**Mus musculus Micos13 – MICOS complex subunit MIC13 (entries 1 to 155 of 310)**

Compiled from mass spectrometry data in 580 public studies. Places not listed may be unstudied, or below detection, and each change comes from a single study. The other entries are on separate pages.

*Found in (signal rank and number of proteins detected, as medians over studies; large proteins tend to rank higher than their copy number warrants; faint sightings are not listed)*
- liver-recruited macrophages: #270 of 4600 (1 study)
- muscle-tendon junction: #300 of 3400 (1 study)
- gastric epithelial cells: #450 of 4400 (1 study)
- left ventricle: #500 of 4700 (6 studies, 330 to 960)
- sperm: #490 of 4200 (3 studies, 390 to 1700)
- adipose tissue: #640 of 6500 (1 study)
- intestinal epithelial cells: #720 of 7300 (1 study)
- heart: #510 of 3500 (32 studies, middle half 430 to 620)
- Neuro-2a cells: #740 of 6900 (3 studies, 600 to 1500)
- kidney tubules: #750 of 6100 (2 studies, 740 to 760)
- brown adipose tissue: #640 of 4300 (11 studies, middle half 550 to 890)
- right ventricle: #680 of 4800 (4 studies, 390 to 920)
- Purkinje cells: #500 of 2600 (1 study)
- extensor digitorum longus muscle: #590 of 3400 (2 studies, 440 to 740)
- late 2-cell embryo: #740 of 5200 (2 studies, 700 to 790)
- hepatoma cells: #970 of 8600 (1 study)
- heart left ventricle: #560 of 2900 (7 studies, 360 to 2300)
- tendon: #640 of 3600 (1 study)
- skeletal muscle fibers: #410 of 1500 (3 studies, 260 to 420)
- late 1-cell embryo: #780 of 5200 (2 studies, 770 to 790)
- soleus muscle: #540 of 2500 (8 studies, middle half 430 to 850)
- hematopoietic progenitor cells: #880 of 6600 (1 study)
- heart infarct border zone: #600 of 2900 (1 study)
- type II pneumocytes: #450 of 1600 (1 study)
- MII oocytes: #830 of 5200 (3 studies, 710 to 1000)
- splenic red pulp macrophages: #1000 of 6400 (1 study)
- CD4+ T cells: #1100 of 6600 (6 studies, 580 to 3300)
- brain endothelial cells: #950 of 4900 (4 studies, 600 to 1600)
- 8-cell embryo: #860 of 3900 (2 studies, 720 to 1000)
- skeletal muscle: #820 of 3500 (12 studies, middle half 600 to 1200)
- 4-cell embryo: #850 of 3600 (2 studies, 720 to 980)
- oocytes and preimplantation embryos: #750 of 2600 (1 study)
- small cell lung cancer cells: #1100 of 5700 (1 study)
- gonadal white adipocytes: #1300 of 7600 (1 study)
- gastrocnemius muscle: #790 of 2700 (7 studies, 300 to 2000)
- J774A.1 cells: #1200 of 5900 (1 study)
- Y1 cells: #920 of 3400 (1 study)
- left atrium: #1200 of 5300 (2 studies, 490 to 1800)
- hypothalamus: #1200 of 6000 (5 studies, 790 to 4000)
- spinal cord: #1200 of 5300 (2 studies, 990 to 1300)
- muscle: #960 of 3500 (2 studies, 670 to 1300)
- tibialis anterior muscle: #740 of 1900 (4 studies, 260 to 1000)
- 2-cell embryo: #800 of 2200 (1 study)
- GT1-7 cells: #1100 of 4200 (1 study)
- stomach: #1500 of 8000 (2 studies)
- cardiomyocytes: #680 of 1600 (4 studies, 340 to 1300)
- right atrium: #1300 of 5500 (2 studies, 680 to 1900)
- peritoneal macrophages: #1400 of 6800 (1 study)
- blastocyst: #1200 of 4400 (3 studies, 830 to 3000)
- spinal cord stem cell cultures: #1200 of 4900 (1 study)
- bone marrow inflammatory monocytes: #1500 of 6700 (1 study)
- quadriceps muscle: #1200 of 4200 (2 studies, 940 to 1400)
- iKras PDAC cells: #1300 of 5100 (1 study)
- cultured microglia: #1600 of 7000 (1 study)
- frontal cortex: #1200 of 4200 (3 studies, 750 to 4500)
- kidney: #1300 of 4600 (22 studies, middle half 870 to 1500)
- corpus callosum: #1400 of 5100 (2 studies, 770 to 2000)
- hepatocytes: #1400 of 4900 (4 studies, 530 to 4200)
- kidney cortex: #800 of 1700 (1 study)
- astrocytes: #1600 of 6800 (2 studies, 780 to 2500)
- thoracic aorta: #1800 of 7900 (1 study)
- intestine: #1800 of 7800 (2 studies, 1600 to 1900)
- oocytes: #1200 of 3600 (5 studies, 250 to 1400)
- skin fibroblasts: #1500 of 5400 (1 study)
- granulosa cells: #1200 of 3200 (1 study)
- Paneth cells: #1400 of 4600 (1 study)
- bone marrow-derived dendritic cells (Mus musculus with Murine coronavirus): #1000 of 2600 (1 study)
- hippocampus: #1300 of 4300 (35 studies, middle half 980 to 2100)
- Paneth cells (Mus musculus with Salmonella enterica): #1400 of 4600 (1 study)
- Hoxb8-FL cells: #1100 of 2600 (1 study)
- lung neutrophils: #1300 of 3800 (1 study)
- kidney medullary cells: #1400 of 4200 (1 study)
- forepaw: #1200 of 3500 (1 study)
- pancreatic cancer cells: #1800 of 7100 (1 study)
- kidney (Mus musculus with Mouse kidney parvovirus): #980 of 2100 (1 study)
- subcutaneous white adipose tissue: #1800 of 6900 (2 studies, 1700 to 1800)
- spleen: #1900 of 7500 (9 studies, middle half 1500 to 3600)
- trachea: #770 of 1300 (1 study)
- hippocampal neurons: #1900 of 7300 (2 studies, 930 to 2800)
- pluripotent stem cells: #1800 of 7000 (1 study)
- primary myoblasts: #1600 of 5000 (2 studies, 1300 to 1800)
- brain: #1600 of 5000 (34 studies, middle half 1100 to 2000)
- cerebral cortex: #1800 of 6300 (11 studies, middle half 1500 to 2400)
- dorsal root ganglion: #2000 of 7900 (3 studies, 1600 to 3500)
- flexor digitorum brevis muscle: #920 of 1700 (1 study)
- subcutaneous adipose tissue: #2100 of 8700 (1 study)
- fetal liver HSPCs: #1400 of 3800 (1 study)
- diaphragm: #1800 of 6100 (1 study)
- immortalized macrophages: #1000 of 1900 (1 study)
- cortical neurons (Mus musculus with West Nile virus): #1600 of 4800 (1 study)
- cortex: #1600 of 4200 (3 studies, 1500 to 2800)
- prefrontal cortex: #1800 of 5600 (4 studies, 1300 to 3000)
- embryonic cerebral cortex: #1900 of 6200 (2 studies)
- striatum: #1800 of 5200 (8 studies, middle half 1300 to 2300)
- hippocampal CA pyramidal cell layer: #1500 of 3800 (1 study)
- 3T3-L1 adipocytes: #1300 of 3000 (1 study)
- Hepa 1-6 cells: #2200 of 7800 (1 study)
- liver: #1800 of 5100 (60 studies, middle half 1400 to 2400)
- 1-cell embryo: #1200 of 2500 (1 study)
- BMA3.1A7 cells: #1900 of 5500 (1 study)
- primary neurons: #2400 of 9200 (1 study)
- aortic root: #1300 of 2400 (1 study)
- skin: #1900 of 5400 (2 studies, 1600 to 2200)
- cerebellum: #1700 of 4500 (8 studies, middle half 1200 to 2600)
- bone marrow-derived dendritic cells: #1300 of 2600 (1 study)
- visceral adipose tissue: #2400 of 8700 (1 study)
- retina: #1700 of 4500 (9 studies, middle half 1300 to 2400)
- dentate gyrus: #1800 of 4700 (1 study)
- cortical neurons: #2000 of 5800 (6 studies, 1100 to 4900)
- colon: #1600 of 3700 (8 studies, middle half 1400 to 1900)
- submandibular gland: #1600 of 3900 (1 study)
- glomerulus: #1700 of 4200 (3 studies, 1500 to 2400)
- back skin: #1600 of 3600 (1 study)
- pancreatic islets: #2100 of 5900 (5 studies, 1600 to 3300)
- jejunum: #2200 of 6700 (2 studies, 2000 to 2500)
- C2C12 myotubes: #2000 of 5400 (2 studies, 1700 to 2300)
- femur: #2100 of 6200 (1 study)
- pelvis: #2100 of 6100 (1 study)
- lung: #1900 of 5000 (11 studies, middle half 1400 to 2600)
- immortalized bone marrow-derived macrophages: #2000 of 5400 (2 studies, 1400 to 2600)
- microglia: #2000 of 5600 (8 studies, middle half 1800 to 2600)
- rectus femoris muscle: #1400 of 2700 (1 study)
- epididymal white adipose tissue: #2200 of 6200 (3 studies, 1900 to 2500)
- γδT17 cells: #2200 of 6100 (1 study)
- cecal submucosal edema: #1300 of 2100 (1 study)
- sciatic nerve: #2300 of 6700 (4 studies, 2100 to 2600)
- RAW264.7 cells: #2000 of 5100 (4 studies, 900 to 2700)
- small intestine: #2300 of 6900 (1 study)
- metaphase II oocytes: #1100 of 1600 (1 study)
- kidney glomerulus: #2700 of 8800 (1 study)
- pericytes: #2000 of 5000 (1 study)
- forearm bone: #2300 of 6400 (1 study)
- neural retina: #2300 of 6200 (2 studies, 2000 to 2600)
- cecum: #1900 of 4200 (1 study)
- Th17 cells: #2000 of 4600 (2 studies, 1700 to 2200)
- aorta: #2000 of 4600 (2 studies, 1100 to 2900)
- LM3 cells: #2200 of 5800 (1 study)
- lung fibroblasts: #2500 of 7100 (1 study)
- EpH4 cells: #1300 of 1800 (1 study)
- intestinal organoids: #2000 of 4600 (3 studies, 1500 to 3100)
- CD8+ T cells: #2400 of 6700 (10 studies, middle half 2100 to 2800)
- KP-1 cells: #1800 of 3600 (1 study)
- mammary tumor cells: #1600 of 2700 (1 study)
- Ba/F3 cells: #1600 of 2900 (1 study)
- spermatocytes: #2600 of 7000 (1 study)
- proximal colon: #2400 of 5900 (1 study)
- spermatogonia: #2400 of 5900 (2 studies, 2000 to 2700)
- IMG microglial cells: #2700 of 7700 (2 studies, 2000 to 3500)
- nucleus accumbens: #2300 of 5400 (1 study)
- macrophages: #2300 of 5500 (2 studies, 1900 to 2700)
- cardiac endothelial cells: #1400 of 2100 (1 study)
- small intestine epithelium: #2100 of 4200 (2 studies, 1900 to 2200)
- BV-2 cells: #2500 of 6200 (3 studies, 1100 to 2800)
- testis: #2400 of 5900 (7 studies, 1900 to 5800)
- Hoxb8-derived macrophages: #2100 of 4300 (1 study)